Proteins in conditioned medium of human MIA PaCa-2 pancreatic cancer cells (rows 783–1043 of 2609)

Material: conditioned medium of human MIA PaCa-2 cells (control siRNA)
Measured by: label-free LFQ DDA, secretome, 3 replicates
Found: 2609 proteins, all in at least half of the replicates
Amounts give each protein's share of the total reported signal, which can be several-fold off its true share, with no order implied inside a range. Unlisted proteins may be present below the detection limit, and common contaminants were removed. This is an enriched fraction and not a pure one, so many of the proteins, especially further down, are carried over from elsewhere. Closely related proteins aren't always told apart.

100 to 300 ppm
gene	accession	protein	known location
ABCF1	Q8NE71	ATP-binding cassette sub-family F member 1	cytoplasm and nucleus
AK1	P00568	Adenylate kinase isoenzyme 1	cytoplasm
ALDH7A1	P49419	Alpha-aminoadipic semialdehyde dehydrogenase	cytoplasm and cytosol
AP1G1	O43747	AP-1 complex subunit gamma-1	Golgi and cytoplasmic vesicle
AP2M1	Q96CW1	AP-2 complex subunit mu	cell membrane and membrane
API5	Q9BZZ5	Apoptosis inhibitor 5	nucleus and cytoplasm
ARPC4	P59998	Actin-related protein 2/3 complex subunit 4	cytoplasm and cytoskeleton
ARSA	P15289	Arylsulfatase A	endoplasmic reticulum and lysosome
ATP5F1B	P06576	ATP synthase F(1) complex subunit beta, mitochondrial	mitochondrion
ATP6V1A	P38606	V-type proton ATPase catalytic subunit A	cytoplasm and cytosol
BCCIP	Q9P287	BRCA2 and CDKN1A-interacting protein	nucleus and cytoplasm
BLVRA	P53004	Biliverdin reductase A	cytoplasm and cytosol
BPNT1	O95861	3'(2'),5'-bisphosphate nucleotidase 1	
BZW1	Q7L1Q6	eIF5-mimic protein 2	
CAPZA2	P47755	F-actin-capping protein subunit alpha-2	
CAT	P04040	Catalase	peroxisome
CD99	P14209	CD99 antigen	membrane
CHD4	Q14839	Chromodomain-helicase-DNA-binding protein 4	nucleus and cytoplasm
CMBL	Q96DG6	Carboxymethylenebutenolidase homolog	cytoplasm and cytosol
COPS5	Q92905	COP9 signalosome complex subunit 5	cytoplasm and cytosol
CRYZ	Q08257	Quinone oxidoreductase	cytoplasm
CSDE1	O75534	Cold shock domain-containing protein E1	cytoplasm and stress granule
CTSH	P09668	Pro-cathepsin H	lysosome
CUL1	Q13616	Cullin-1	
CYRIB	Q9NUQ9	CYFIP-related Rac1 interactor B	membrane and mitochondrion
DAZAP1	Q96EP5	DAZ-associated protein 1	cytoplasm and nucleus
DDAH2	O95865	Putative hydrolase DDAH2	cytoplasm and mitochondrion
DDX42	Q86XP3	ATP-dependent RNA helicase DDX42	cytoplasm and nucleus
DENR	O43583	Density-regulated protein	cytoplasm
DHX15	O43143	ATP-dependent RNA helicase DHX15	nucleus and nucleolus
DNAJA1	P31689	DnaJ homolog subfamily A member 1	membrane and cytoplasm
DNAJA2	O60884	DnaJ homolog subfamily A member 2	membrane
DPP3	Q9NY33	Dipeptidyl peptidase 3	cytoplasm and cytosol
DPP9	Q86TI2	Dipeptidyl peptidase 9	cytoplasm and cytosol
DPYSL5	Q9BPU6	Dihydropyrimidinase-related protein 5	cytoplasm
DYNLL1	P63167	Dynein light chain 1, cytoplasmic	cytoplasm and cytoskeleton
ECHS1	P30084	Enoyl-CoA hydratase, mitochondrial	mitochondrion
EFHD2	Q96C19	EF-hand domain-containing protein D2	membrane raft
EIF2A	Q9BY44	Eukaryotic translation initiation factor 2A	
EIF3J	O75822	Eukaryotic translation initiation factor 3 subunit J	cytoplasm
EIF4A2	Q14240	Eukaryotic initiation factor 4A-II	
EPHB2	P29323	Ephrin type-B receptor 2	cell membrane and cell projection
ESD	P10768	S-formylglutathione hydrolase	cytoplasm and cytoplasmic vesicle
EWSR1	Q01844	RNA-binding protein EWS	nucleus and cytoplasm
FKBP10	Q96AY3	Peptidyl-prolyl cis-trans isomerase FKBP10	endoplasmic reticulum
FTL	P02792	Ferritin light chain	cytoplasmic vesicle and autophagosome
G3BP2	Q9UN86	Ras GTPase-activating protein-binding protein 2	cytoplasm and stress granule
GCNT2	Q8N0V5	N-acetyllactosaminide beta-1,6-N-acetylglucosaminyl-transferase	Golgi
GCSH	P23434	Glycine cleavage system H protein, mitochondrial	mitochondrion
GEMIN5	Q8TEQ6	Gem-associated protein 5	nucleus and nucleoplasm
GNB2	P62879	Guanine nucleotide-binding protein G(I)/G(S)/G(T) subunit beta-2	cytoplasm and perinuclear region
GOLGA4	Q13439	Golgin subfamily A member 4	cytoplasm and Golgi
GRPEL1	Q9HAV7	GrpE protein homolog 1, mitochondrial	mitochondrion
HDAC2	Q92769	Histone deacetylase 2	nucleus and cytoplasm
HIP1R	O75146	Huntingtin-interacting protein 1-related protein	cytoplasm and perinuclear region
HMGB3	O15347	High mobility group protein B3	nucleus and chromosome
HNRNPA0	Q13151	Heterogeneous nuclear ribonucleoprotein A0	nucleus
HYPK	Q9NX55	Huntingtin-interacting protein K	nucleus and cytoplasm
IFI30	P13284	Gamma-interferon-inducible lysosomal thiol reductase	secreted and lysosome
IGFBP2	P18065	Insulin-like growth factor-binding protein 2	secreted
IMPDH2	P12268	Inosine-5'-monophosphate dehydrogenase 2	cytoplasm and nucleus
ITGB1	P05556	Integrin beta-1	cell membrane and cell projection
JPT1	Q9UK76	Jupiter microtubule associated homolog 1	nucleus and cytoplasm
KLC1	Q07866	Kinesin light chain 1	cell projection and growth cone
L1CAM	P32004	Neural cell adhesion molecule L1	cell membrane and cell projection
LAMA5	O15230	Laminin subunit alpha-5	secreted and extracellular space
LAMB1	P07942	Laminin subunit beta-1	secreted and extracellular space
LARS1	Q9P2J5	Leucine--tRNA ligase, cytoplasmic	cytoplasm
LNPEP	Q9UIQ6	Leucyl-cystinyl aminopeptidase	cell membrane and secreted
LRP8	Q14114	Low-density lipoprotein receptor-related protein 8	cell membrane and secreted
LRRC47	Q8N1G4	Leucine-rich repeat-containing protein 47	
MARCKSL1	P49006	MARCKS-related protein	cytoplasm and cytoskeleton
METAP2	P50579	Methionine aminopeptidase 2	cytoplasm
MTREX	P42285	Exosome RNA helicase MTR4	nucleus and nucleoplasm
MYOF	Q9NZM1	Myoferlin	cell membrane and nucleus
NAE1	Q13564	NEDD8-activating enzyme E1 regulatory subunit	cell membrane
NAPA	P54920	Alpha-soluble NSF attachment protein	cell membrane
NECAP1	A0A1W2PR27	Adaptin ear-binding coat-associated protein 1	
NHERF1	O14745	Na(+)/H(+) exchange regulatory cofactor NHE-RF1	cytoplasm and apical cell membrane
NONO	Q15233	Non-POU domain-containing octamer-binding protein	nucleus and nucleolus
NPLOC4	Q8TAT6	Nuclear protein localization protein 4 homolog	cytoplasm and cytosol
NUDT21	O43809	Cleavage and polyadenylation specificity factor subunit 5	nucleus and cytoplasm
PCOLCE2	Q9UKZ9	Procollagen C-endopeptidase enhancer 2	secreted
PDCD6	O75340	Programmed cell death protein 6	endoplasmic reticulum and cytoplasmic vesicle
PDXK	O00764	Pyridoxal kinase	cytoplasm and cytosol
PFDN2	Q9UHV9	Prefoldin subunit 2	nucleus and cytoplasm
PFDN5	Q99471	Prefoldin subunit 5	nucleus and cytoplasm
PFKP	Q01813	ATP-dependent 6-phosphofructokinase, platelet type	cytoplasm
PITPNB	P48739	Phosphatidylinositol transfer protein beta isoform	Golgi and endoplasmic reticulum
PLBD1	Q6P4A8	Phospholipase B-like 1	lysosome
PLXNB2	O15031	Plexin-B2	cell membrane
PODXL	O00592	Podocalyxin	apical cell membrane and cell projection
PPP1R14B	Q96C90	Protein phosphatase 1 regulatory subunit 14B	cytoplasm
PPP2R2A	P63151	Serine/threonine-protein phosphatase 2A 55 kDa regulatory subunit B alpha isoform	
PRPS1	P60891	Ribose-phosphate pyrophosphokinase 1	
PSMD12	O00232	26S proteasome non-ATPase regulatory subunit 12	
PSMD5	Q16401	26S proteasome non-ATPase regulatory subunit 5	
PTGR1	Q14914	Prostaglandin reductase 1	cytoplasm
PURB	Q96QR8	Transcriptional regulator protein Pur-beta	nucleus
RAB11B/RAB11A	Q15907	Ras-related protein Rab-11B	recycling endosome membrane and cytoplasmic vesicle
RAB7A	P51149	Ras-related protein Rab-7a	cytoplasmic vesicle and phagosome membrane
REXO2	Q9Y3B8	Oligoribonuclease, mitochondrial	mitochondrion and cytoplasm
RGMB	Q6NW40	Repulsive guidance molecule B	cell membrane and membrane raft
RPA1	P27694	Replication protein A 70 kDa DNA-binding subunit	nucleus and pml body
RPL13	P26373	Large ribosomal subunit protein eL13	cytoplasm
RPL23A	P62750	Large ribosomal subunit protein uL23	cytoplasm and nucleus
RPL26	P61254	Large ribosomal subunit protein uL24	cytoplasm
RPL30	P62888	Large ribosomal subunit protein eL30	cytoplasm
RPL32	P62910	Large ribosomal subunit protein eL32	cytoplasm
RPL5	P46777	Large ribosomal subunit protein uL18	cytoplasm and nucleus
RPL6	Q02878	Large ribosomal subunit protein eL6	cytoplasm and cytosol
RPL7	P18124	Large ribosomal subunit protein uL30	cytoplasm
RPL8	P62917	Large ribosomal subunit protein uL2	cytoplasm
RPS14	P62263	Small ribosomal subunit protein uS11	cytoplasm and nucleus
RPS17	P08708	Small ribosomal subunit protein eS17	cytoplasm and nucleus
RPS18	P62269	Small ribosomal subunit protein uS13	cytoplasm
RPS28	P62857	Small ribosomal subunit protein eS28	cytoplasm and cytosol
RPS6	P62753	Small ribosomal subunit protein eS6	cytoplasm and nucleus
RSU1	Q15404	Ras suppressor protein 1	
SAE1	Q9UBE0	SUMO-activating enzyme subunit 1	nucleus
SARS1	P49591	Serine--tRNA ligase, cytoplasmic	cytoplasm and nucleus
SEPTIN11	Q9NVA2	Septin-11	cytoplasm and cytoskeleton
SERPINB1	P30740	Leukocyte elastase inhibitor	secreted and cytoplasm
SF1	Q15637	Splicing factor 1	nucleus
SF3A2	Q15428	Splicing factor 3A subunit 2	nucleus
SF3B1	O75533	Splicing factor 3B subunit 1	nucleus
SF3B4	Q15427	Splicing factor 3B subunit 4	nucleus
SLC38A10	Q9HBR0	Solute carrier family 38 member 10	membrane
SNRPF	P62306	Small nuclear ribonucleoprotein F	cytoplasm and cytosol
SOD2	P04179	Superoxide dismutase [Mn], mitochondrial	mitochondrion
SRI	P30626	Sorcin	cytoplasm and sarcoplasmic reticulum membrane
SRRT	Q9BXP5	Serrate RNA effector molecule homolog	nucleus and nucleoplasm
SRSF3	P84103	Serine/arginine-rich splicing factor 3	nucleus and cytoplasm
SUMO3	P55854	Small ubiquitin-related modifier 3	cytoplasm and nucleus
TPM2	P07951	Tropomyosin beta chain	cytoplasm and cytoskeleton
TUBA1A/TUBA3D/TUBA3C/…	Q71U36	Tubulin alpha-1A chain	cytoplasm and cytoskeleton
TWF1	Q12792	Twinfilin-1	cytoplasm and cytoskeleton
UACA	Q9BZF9	Uveal autoantigen with coiled-coil domains and ankyrin repeats	nucleus and cytoplasm
UBE2K	P61086	Ubiquitin-conjugating enzyme E2 K	cytoplasm
USP7	Q93009	Ubiquitin carboxyl-terminal hydrolase 7	nucleus and cytoplasm
VAT1	Q99536	Synaptic vesicle membrane protein VAT-1 homolog	cytoplasm and mitochondrion
VGF	O15240	Neurosecretory protein VGF	secreted and cytoplasmic vesicle
WDR12	Q9GZL7	Ribosome biogenesis protein WDR12	nucleus and nucleolus
XPO7	Q9UIA9	Exportin-7	cytoplasm and nucleus
XPOT	O43592	Exportin-T	nucleus and cytoplasm
XRN2	Q9H0D6	5'-3' exoribonuclease 2	nucleus and nucleolus
ZNF207	O43670	BUB3-interacting and GLEBS motif-containing protein ZNF207	nucleus and chromosome
ZYX	Q15942	Zyxin	cytoplasm and cytoskeleton

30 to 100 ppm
gene	protein id	protein name	known location
ADIRF	Q15847	Adipogenesis regulatory factor	nucleus
ADSS2	P30520	Adenylosuccinate synthetase isozyme 2	cytoplasm and mitochondrion
ANLN	Q9NQW6	Anillin	nucleus and cytoplasm
ANP32E	Q9BTT0	Acidic leucine-rich nuclear phosphoprotein 32 family member E	cytoplasm and nucleus
AP1B1	Q10567	AP-1 complex subunit beta-1	Golgi and cytoplasmic vesicle
AP1M1	Q9BXS5	AP-1 complex subunit mu-1	Golgi and cytoplasmic vesicle
ATP6V1B2	P21281	V-type proton ATPase subunit B, brain isoform	apical cell membrane and melanosome
B3GAT3	O94766	Galactosylgalactosylxylosylprotein 3-beta-glucuronosyltransferase 3	Golgi
B4GALT4	O60513	Beta-1,4-galactosyltransferase 4	Golgi and secreted
BAG2	O95816	BAG family molecular chaperone regulator 2	
BAG3	O95817	BAG family molecular chaperone regulator 3	nucleus and cytoplasm
BANF1	O75531	Barrier-to-autointegration factor	nucleus and chromosome
BIN1	O00499	Myc box-dependent-interacting protein 1	nucleus and cytoplasm
CAB39	Q9Y376	Calcium-binding protein 39	cytoplasm
CD151	P48509	CD151 antigen	cell membrane
CD46	P15529	Membrane cofactor protein	cytoplasmic vesicle and secretory vesicle
CLUH	O75153	Clustered mitochondria protein homolog	cytoplasm and cytoplasmic granule
COLGALT1	Q8NBJ5	Procollagen galactosyltransferase 1	endoplasmic reticulum
COPS2	P61201	COP9 signalosome complex subunit 2	cytoplasm and nucleus
COPS3	Q9UNS2	COP9 signalosome complex subunit 3	cytoplasm and nucleus
CSF3	P09919	Granulocyte colony-stimulating factor	secreted
CTPS1	P17812	CTP synthase 1	cytoplasm and cytosol
CYFIP1	Q7L576	Cytoplasmic FMR1-interacting protein 1	cytoplasm and perinuclear region
DDX5	P17844	Probable ATP-dependent RNA helicase DDX5	nucleus and nucleolus
DFFA	O00273	DNA fragmentation factor subunit alpha	cytoplasm
DLD	P09622	Dihydrolipoyl dehydrogenase, mitochondrial	mitochondrion and nucleus
DLG1	Q12959	Disks large homolog 1	cell membrane and basolateral cell membrane
DNAJB6	O75190	DnaJ homolog subfamily B member 6	cytoplasm and perinuclear region
DPP7	Q9UHL4	Dipeptidyl peptidase 2	lysosome and cytoplasmic vesicle
EDF1	O60869	Endothelial differentiation-related factor 1	cytoplasm and nucleus
EML4	Q9HC35	Echinoderm microtubule-associated protein-like 4	cytoplasm and cytoskeleton
ENOPH1	Q9UHY7	Enolase-phosphatase E1	cytoplasm and nucleus
EPS15L1	Q9UBC2	Epidermal growth factor receptor substrate 15-like 1	cell membrane and nucleus
FARSA	Q9Y285	Phenylalanine--tRNA ligase alpha subunit	cytoplasm
GALNT1	Q10472	Polypeptide N-acetylgalactosaminyltransferase 1	Golgi and secreted
GLB1	P16278	Beta-galactosidase	lysosome and cytoplasm
GPS1	Q13098	COP9 signalosome complex subunit 1	cytoplasm and nucleus
HACD3	Q9P035	Very-long-chain (3R)-3-hydroxyacyl-CoA dehydratase 3	endoplasmic reticulum
HAT1	O14929	Histone acetyltransferase type B catalytic subunit	nucleus and mitochondrion
HCFC1	P51610	Host cell factor 1	cytoplasm and nucleus
HGS	O14964	Hepatocyte growth factor-regulated tyrosine kinase substrate	cytoplasm and early endosome membrane
KIAA0319L	Q8IZA0	Dyslexia-associated protein KIAA0319-like protein	cytoplasmic granule membrane and Golgi
MAN1B1	Q9UKM7	Endoplasmic reticulum mannosyl-oligosaccharide 1,2-alpha-mannosidase	endoplasmic reticulum
MAN2B1	O00754	Lysosomal alpha-mannosidase	lysosome
MCM4	P33991	DNA replication licensing factor MCM4	nucleus and chromosome
MGAT2	Q10469	Alpha-1,6-mannosyl-glycoprotein 2-beta-N-acetylglucosaminyltransferase	Golgi
MINPP1	Q9UNW1	Multiple inositol polyphosphate phosphatase 1	endoplasmic reticulum and secreted
NAA10	P41227	N-alpha-acetyltransferase 10	cytoplasm and nucleus
NANS	Q9NR45	N-acetylneuraminate-9-phosphate synthase	
NAXE	Q8NCW5	NAD(P)H-hydrate epimerase	mitochondrion and secreted
NEDD8	Q15843	Ubiquitin-like protein NEDD8	nucleus
NIBAN2	Q96TA1	Protein Niban 2	cytoplasm and cytosol
NOG	Q13253	Noggin	secreted
NOMO1/NOMO3/NOMO2	Q15155	BOS complex subunit NOMO1	endoplasmic reticulum
NRBP1	Q9UHY1	Nuclear receptor-binding protein	cytoplasm and cell cortex
NRDC	O43847	Nardilysin	mitochondrion and cell projection
OAF	Q86UD1	Out at first protein homolog	
OSMR	Q99650	Oncostatin-M-specific receptor subunit beta	membrane
PABPC4	Q13310	Polyadenylate-binding protein 4	cytoplasm
PACSIN2	Q9UNF0	Protein kinase C and casein kinase substrate in neurons protein 2	cytoplasm and cytoskeleton
PDLIM5	Q96HC4	PDZ and LIM domain protein 5	postsynaptic density and presynapse
PFN2	C9J0J7	Profilin	
PGM2	Q96G03	Phosphopentomutase	cytoplasm and cytosol
PGM3	O95394	Phosphoacetylglucosamine mutase	
PHGDH	O43175	D-3-phosphoglycerate dehydrogenase	
PPIC	P45877	Peptidyl-prolyl cis-trans isomerase C	cytoplasm
PPP5C	P53041	Serine/threonine-protein phosphatase 5	nucleus and cytoplasm
PPT2	Q9UMR5	Lysosomal thioesterase PPT2	lysosome
PRKDC	P78527	DNA-dependent protein kinase catalytic subunit	nucleus and nucleolus
PSMD9	O00233	26S proteasome non-ATPase regulatory subunit 9	
RAB2A	P61019	Ras-related protein Rab-2A	endoplasmic reticulum and melanosome
RAC1/RAC3/RAC2	P63000	Ras-related C3 botulinum toxin substrate 1	cell membrane and melanosome
RBM12	Q9NTZ6	RNA-binding protein 12	nucleus
RBM39	Q14498	RNA-binding protein 39	nucleus
RCC1	P18754	Regulator of chromosome condensation	nucleus and chromosome
RECQL	P46063	ATP-dependent DNA helicase Q1	nucleus
RFC1	P35251	Replication factor C subunit 1	nucleus
RPL19	P84098	Large ribosomal subunit protein eL19	cytoplasm
RPL31	P62899	Large ribosomal subunit protein eL31	cytoplasm
RPL35A	P18077	Large ribosomal subunit protein eL33	cytoplasm
RPS21	P63220	Small ribosomal subunit protein eS21	cytoplasm and cytosol
RPS25	P62851	Small ribosomal subunit protein eS25	cytoplasm
RPS27/RPS27L	P42677	Small ribosomal subunit protein eS27	cytoplasm and nucleus
RPS9	P46781	Small ribosomal subunit protein uS4	cytoplasm and nucleus
RRM2	P31350	Ribonucleoside-diphosphate reductase subunit M2	cytoplasm and nucleus
S100A2	P29034	Protein S100-A2	
SDC1	P18827	Syndecan-1	membrane and secreted
SEPHS1	P49903	Selenide, water dikinase 1	cell membrane and nucleus
SH3GL1	Q99961	Endophilin-A2	cytoplasm and early endosome membrane
SH3KBP1	Q96B97	SH3 domain-containing kinase-binding protein 1	cytoplasm and cytoskeleton
SHMT1	P34896	Serine hydroxymethyltransferase, cytosolic	cytoplasm
SMC3	Q9UQE7	Structural maintenance of chromosomes protein 3	nucleus and chromosome
SNX12	Q9UMY4	Sorting nexin-12	membrane
SRP14	P37108	Signal recognition particle 14 kDa protein	cytoplasm
SRSF9	Q13242	Serine/arginine-rich splicing factor 9	nucleus
STAM	Q92783	Signal transducing adapter molecule 1	cytoplasm and early endosome membrane
STRBP	Q96SI9	Spermatid perinuclear RNA-binding protein	cytoplasm
SUPT5H	O00267	Transcription elongation factor SPT5	nucleus
SYNE2	Q8WXH0	Nesprin-2	nucleus and sarcoplasmic reticulum membrane
TBL1XR1	Q9BZK7	F-box-like/WD repeat-containing protein TBL1XR1	nucleus
THBS3	P49746	Thrombospondin-3	
TIPRL	O75663	TIP41-like protein	cytoplasm
TRIP10	Q15642	Cdc42-interacting protein 4	cytoplasm and cytoskeleton
TSG101	Q99816	Tumor susceptibility gene 101 protein	cytoplasm and early endosome membrane
TSNAX	Q99598	Translin-associated protein X	cytoplasm and perinuclear region
TTC1	Q99614	Tetratricopeptide repeat protein 1	
TXLNA	P40222	Alpha-taxilin	
UBA3	Q8TBC4	NEDD8-activating enzyme E1 catalytic subunit	
UBAP2L	Q14157	Ubiquitin-associated protein 2-like	nucleus and chromosome
ULBP2/RAET1L/RAET1G	Q9BZM5	UL16-binding protein 2	cell membrane and endoplasmic reticulum
UPF1	Q92900	Regulator of nonsense transcripts 1	cytoplasm and p-body
USO1	O60763	General vesicular transport factor p115	cytoplasm and cytosol
YTHDF2	Q9Y5A9	YTH domain-containing family protein 2	cytoplasm and cytosol